# sufS Cysteine desulfurase/selenocysteine lyase in Nitrososphaera viennensis [A0A060HFV0]

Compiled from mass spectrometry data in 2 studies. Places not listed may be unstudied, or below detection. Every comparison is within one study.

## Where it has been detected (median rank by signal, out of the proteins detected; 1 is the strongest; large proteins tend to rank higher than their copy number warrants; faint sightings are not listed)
cultured cells [#290 of 1100 (2 studies, 230 to 350)]

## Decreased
Nitrososphaera viennensis strain EN76 cultures | 0.1 mM vs 2 mM inorganic carbon, with catalase | 1.5× (n=9)
Nitrososphaera viennensis strain EN76 cultures | 0 mM vs 0.25 mM inorganic carbon, with pyruvate | 1.9× (n=5)
Nitrososphaera viennensis strain EN76 cultures | 0.1 mM vs 0.25 mM inorganic carbon, with pyruvate | 1.6× (n=5)